## NR2F1 (COUP transcription factor 1), Homo sapiens

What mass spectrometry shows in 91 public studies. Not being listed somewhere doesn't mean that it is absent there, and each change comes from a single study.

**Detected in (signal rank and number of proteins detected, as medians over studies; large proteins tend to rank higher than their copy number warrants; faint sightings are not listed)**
testis	#730 of 2000 (1 study)
Flp-In T-REx 293 cells	#1600 of 8300 (1 study)
pluripotent stem cell-derived neurons	#1300 of 4100 (1 study)
Mast97 cells	#2300 of 8700 (1 study)
cortical organoids	#1800 of 4800 (1 study)
iPSC-derived dopaminergic neurons	#2500 of 8800 (1 study)
glioma stem cells	#2100 of 5300 (2 studies, 1600 to 2600)
midbrain organoids	#1500 of 2500 (1 study)
MAST109 cells	#2900 of 8700 (1 study)
ventricular zone	#1800 of 2600 (1 study)
iPSC-derived midbrain dopaminergic neurons	#2900 of 6800 (2 studies, 1500 to 4200)
IMR-90 cells	#3200 of 8500 (1 study)
neural stem cell spheroids	#1800 of 2600 (1 study)
MIA PaCa-2 cells	#2800 of 6100 (5 studies, 2600 to 3900)
iPSC-derived cardioids	#2400 of 4600 (1 study)
TIG-3 cells	#3100 of 6700 (1 study)
OV231 cells	#3400 of 7200 (1 study)
iPSC-derived myoblasts	#3100 of 5700 (1 study)
Huh7 cells	#3700 of 7700 (2 studies, 2200 to 5100)
SH-SY5Y cells	#3800 of 8100 (6 studies, 1800 to 6300)
neural progenitor cells	#3700 of 7500 (2 studies, 3600 to 3700)
AsPC-1 cells	#3500 of 6700 (1 study)
HEK293T cells	#3600 of 6900 (8 studies, middle half 3000 to 5200)
HPAC cells	#3600 of 6100 (1 study)
A2780 cells	#3900 of 7300 (1 study)
cerebral organoids	#3900 of 7200 (2 studies, 2600 to 5200)
medulloblastoma	#4100 of 7700 (2 studies, 3700 to 4400)
PC-3 cells	#3800 of 6500 (2 studies, 2700 to 5000)
BT-549 cells	#4200 of 7500 (1 study)
cancer cell lines	#4100 of 7300 (1 study)
HCT116 cells	#4200 of 7300 (4 studies, 2600 to 7400)
MRC-5 cells	#3800 of 5900 (1 study)
Panc 10.05 cells	#3600 of 5500 (1 study)
OVCAR-3 cells	#4200 of 7300 (1 study)
medulloblastoma tumor	#4500 of 8300 (1 study)
MRC-5 cells (Homo sapiens with Simian adenovirus Y25 with Severe acute respiratory syndrome coronavirus 2)	#3800 of 5900 (1 study)
SW1990 cells	#4200 of 7000 (1 study)
HT-29 cells	#4600 of 7500 (1 study)
KCNR cells	#5200 of 8700 (1 study)
HFFF-TERT fibroblasts	#4700 of 7000 (1 study)
PSN1 cells	#5300 of 8900 (1 study)
iPSC-derived retinal pigment epithelium	#5000 of 7600 (1 study)
glioblastoma cells	#5000 of 7200 (1 study)
HepG2 cells	#5500 of 8400 (2 studies, 5300 to 5800)

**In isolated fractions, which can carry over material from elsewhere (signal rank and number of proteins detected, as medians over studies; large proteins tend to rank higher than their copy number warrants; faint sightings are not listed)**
HEK293 cells, polysome fractions 11-20	#560 of 2300 (1 study)
HEK293 cells, Sarkosyl-soluble fraction	#960 of 3300 (1 study)

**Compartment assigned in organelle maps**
nucleus	HEK293 cells

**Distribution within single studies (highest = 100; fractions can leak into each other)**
biliary tract cancer cell lines 100, soft tissue cancer cell lines 84, thyroid cancer cells 82, pleura cancer cell lines 81, down to haematopoietic and lymphoid cancer cell lines 16
MDA-MB-453 cells 100, SUM185PE cells 59, HCC1937 cells 9, MDA-MB-231 cells 8, down to MDA-MB-468 cells 4
HEK293T cells 100, CAL-33 cells 59, SK-N-AS cells 55, Jurkat cells 8
MIA PaCa-2 cells 100, AsPC-1 cells 98, HPAC cells 82, Panc 10.05 cells 72, down to PANC-1 cells 32
fractions of neural stem cells: nucleus 100, whole 41, cytosol 14

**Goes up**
development group (neonates and infants) vs children and adults [brain microvessels isolated from post-mortem human cortex]: 3.4× (n=10)
day 25 vs day 0 of differentiation [human cerebral organoids derived from stem cells]: 1.9× (n=4)
day 43 vs day 0 of differentiation [human cerebral organoids derived from stem cells]: 2.1× (n=4)
day 70 vs day 0 of differentiation [human cerebral organoids derived from stem cells]: 1.9× (n=4)
day 120 vs day 0 of differentiation [human cerebral organoids derived from stem cells]: 1.8× (n=4)
cortical organoids (IDMA medium) vs undifferentiated iPSCs [10-week cortical organoids differentiated from human induced pluripotent stem cells vs human induced pluripotent stem cells (UCLiOO017-A-1 line)]: quantified only in IDMA organoid (n=3)
embryoid body differentiation vs undifferentiated stem cells [embryoid bodies differentiated from human H9 embryonic stem cells vs human H9 embryonic stem cells]: 5.2× (n=3)
chronic heat stress 39 °C for 1 day vs 37 °C, wild type [human HEK293T cells]: 2.8× (n=3)
chronic heat stress 39 °C for 4 days vs 37 °C, wild type [human HEK293T cells]: 2.4× (n=3)
chronic heat stress 39 °C for 4 days vs 37 °C, Hsp90α knockout [human HEK293T cells]: 1.9× (n=3)
MG132 (from 2 h after infection) vs no MG132, in vaccinia virus infection at 12 h [human HFFF-TERT fibroblasts]: 1.6× (n=3)
day 1 vs day 0 of neuronal differentiation [H9 human embryonic stem cells differentiating into induced neurons by NGN2 induction]: 1.7× (n=2)
day 4 vs day 0 of neuronal differentiation [H9 human embryonic stem cells differentiating into induced neurons by NGN2 induction]: 7.1× (n=2)
day 6 vs day 0 of neuronal differentiation [H9 human embryonic stem cells differentiating into induced neurons by NGN2 induction]: 11× (n=2)
day 8 vs day 0 of neuronal differentiation [H9 human embryonic stem cells differentiating into induced neurons by NGN2 induction]: 12× (n=2); this study has 2 more such comparisons
day 14 of neuronal induction vs undifferentiated iPSCs [human iPSC-derived cells carrying doxycycline-inducible NGN2, cultured feeder-free]: quantified only in Day 14 neurons (n=3)
chronic BRAF-inhibitor resistant vs parental, both DMSO-treated [human K029A melanoma cells]: 2.8× (n=3)
large cell neuroendocrine carcinoma vs adenocarcinoma [early-stage non-small cell lung cancer tumours]: 1.4× (n=10)
day 3 vs day 0 of neuronal induction, 2D culture [human ReNcell neural stem cells differentiated into neurons]: 2.4× (n=2)
day 8 vs day 0 of neuronal induction, 2D culture [human ReNcell neural stem cells differentiated into neurons]: 1.8× (n=2)
day 3 vs day 0 of neuronal induction, 3D culture [human ReNcell neural stem cells differentiated into neurons]: 2.5× (n=2)
day 8 vs day 0 of neuronal induction, 3D culture [human ReNcell neural stem cells differentiated into neurons]: 2.4× (n=2)
day 18 vs day 0 of neuronal induction, 3D culture [human ReNcell neural stem cells differentiated into neurons]: 2.7× (n=2)
differentiated vs undifferentiated, wild type [human SH-SY5Y neuroblastoma cells]: 1.7× (n=3)
retinoic acid in 10% FBS for 6 days vs undifferentiated [human SH-SY5Y neuroblastoma cells]: 9× (n=3)
retinoic acid then retinoic acid plus TPA in 10% FBS for 6 days vs undifferentiated [human SH-SY5Y neuroblastoma cells]: 4.7× (n=3)
retinoic acid in 3% FBS for 6 days vs undifferentiated [human SH-SY5Y neuroblastoma cells]: 7.8× (n=3)
retinoic acid then retinoic acid plus TPA in 3% FBS for 6 days vs undifferentiated [human SH-SY5Y neuroblastoma cells]: 2.7× (n=3)

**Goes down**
gefitinib (48 h) vs untreated, both with control siRNA [human A431 epidermoid carcinoma cells]: 1.8× (n=3)
adrenocortical tumour vs normal adrenal tissue [adrenal gland tissue from children]: 1.6× (n=32)
covalent PIN1 inhibitor CL41 vs DMSO [cultured human cells]: 1.6× (n=2)
covalent PIN1 inhibitor CL71 vs DMSO [cultured human cells]: 1.5× (n=2)
FBL knockdown vs scrambled control, 48 h [cultured human cells]: 1.4× (n=3)
FBL knockdown vs scrambled control, 96 h [cultured human cells]: 1.5× (n=3)
5 µM FRB44 vs untreated [patient-derived GNS166 glioma stem cells cultured as adherent neural stem cell cultures]: 2.1× (n=4)
5 µM FRB56 vs untreated [patient-derived GNS166 glioma stem cells cultured as adherent neural stem cell cultures]: 2.9× (n=4)
auxin-induced UPF1 depletion (15 h) vs DMSO [human HCT116 cells with auxin-inducible degron-tagged UPF1]: 1.6× (n=5)
auxin-induced UPF1 depletion (18 h) vs DMSO [human HCT116 cells with auxin-inducible degron-tagged UPF1]: 1.5× (n=5)
auxin-induced UPF1 depletion (24 h) vs DMSO [human HCT116 cells with auxin-inducible degron-tagged UPF1]: 2.1× (n=4)
PHD2 and GSTP1 double knockout vs control [human HT29 colorectal cancer cells]: 1.9× (n=3)
replicative senescent vs proliferative [NP-40-insoluble fraction of human IMR90 lung fibroblasts]: 1.8× (n=4)
replicative senescent vs proliferative, both ATP-supplemented [NP-40-insoluble fraction of human IMR90 lung fibroblasts]: 1.7× (n=4)
replicative senescent vs proliferative [total lysate of human IMR90 lung fibroblasts]: 1.5× (n=4)
Inflachromene (5 days) vs untreated [proliferative early-passage human IMR90 lung fibroblasts]: 2.1× (n=3)
hydrogen peroxide (2 h, lysed 24 h later) vs untreated [proliferative early-passage human IMR90 lung fibroblasts]: 1.8× (n=3)
replicative senescence vs proliferative cells [human IMR90 lung fibroblasts]: 1.9× (n=4)
pitavastatin (24 h) vs DMSO, in BRAF-inhibitor resistant cells [human K029A melanoma cells]: 1.3× (n=3)
differentiation day 2 (48 h) vs proliferating myoblasts (day -1) [immortalized human KM155C25 skeletal muscle satellite cells]: 1.4× (n=3)
differentiation day 3 (72 h) vs proliferating myoblasts (day -1) [immortalized human KM155C25 skeletal muscle satellite cells]: 1.6× (n=3)
differentiation day 4 (96 h) vs proliferating myoblasts (day -1) [immortalized human KM155C25 skeletal muscle satellite cells]: 1.6× (n=3)
STARD7 shRNA knockdown vs control shRNA [human MCF7 breast cancer cells]: 2× (n=3)
wheldone (1 µM, 24 h) vs DMSO [human OVCAR3 ovarian cancer cells]: 1.9× (n=3)
compound T (48 h) vs DMSO [human PC3 cells]: 3.4× (n=3)
palbociclib alone (enlarged) vs palbociclib plus Torin1 for 6 days [human RPE1 cells arrested in G1 with palbociclib]: 1.4× (n=3)
temozolomide for 10 days vs untreated [human U251 glioblastoma cells under continuous temozolomide treatment]: 1.9× (n=5)

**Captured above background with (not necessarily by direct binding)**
eGFP-FAN1 pull-down vs parental cells without GFP-FAN1 [GFP-Trap pull-downs from nuclear-enriched extracts of human HEK293 Flp-In T-REx cells]: quantified only in eGFP-FAN1 bait (n=4)
ZBTB7A-GFP pull-down vs GFP alone [anti-GFP chromatin pull-downs from human HEK293T cells with doxycycline-induced GFP-tagged protein]: quantified only in ZBTB7A-GFP (n=2)
FLAG-STREP-Elongin-C/MYC-Elongin-B pull-down vs FLAG-STREP empty vector pull-down [anti-FLAG/STREP affinity purifications from human HEK293T cells]: quantified only in Elongin-C bait (n=3)

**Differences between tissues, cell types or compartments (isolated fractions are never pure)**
isolated cerebral vessels vs bulk cortical tissue [cortical brain tissue of healthy adult humans]: 8.9× higher (n=4)
nuclear fraction vs cytoplasmic fraction [Homo sapiens HEK293F cells]: quantified only in nucleus input (n=4)
HepG2 cells vs PH5CH hepatocytes [Homo sapiens]: 1.7× lower (n=3)
nucleus vs whole cell input [human neural stem cells]: 2.3× higher (n=4)
nucleus vs cytosol [human neural stem cells]: 7.3× higher (n=4)

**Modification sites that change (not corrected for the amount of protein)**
T51 phosphorylation (P10589): 10 µM ALGERNON (72 h) vs untreated [human U251 glioblastoma cells]: 4.9× lower (n=4)
T63 phosphorylation (P10589): kinase-dead DYRK1A(K188R)-SFB vs wild-type DYRK1A-SFB overexpression [human RPE-1 retinal pigment epithelial cells]: 2× higher (n=4)
T63 phosphorylation (P10589): 10 µM ALGERNON (72 h) vs untreated [human U251 glioblastoma cells]: 2.3× lower (n=4)